Sus scrofa DDX20 (RNA helicase)

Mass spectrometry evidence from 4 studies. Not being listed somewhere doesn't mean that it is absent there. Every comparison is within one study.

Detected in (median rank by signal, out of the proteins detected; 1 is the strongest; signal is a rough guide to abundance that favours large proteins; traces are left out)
  granulosa cells: rank 1800 of 4300 (1 study)
  pancreas: rank 2500 of 6000 (1 study)
  pancreatic ductal organoids: rank 3500 of 8300 (1 study)
  anterior pituitary cells: rank 4500 of 6400 (1 study)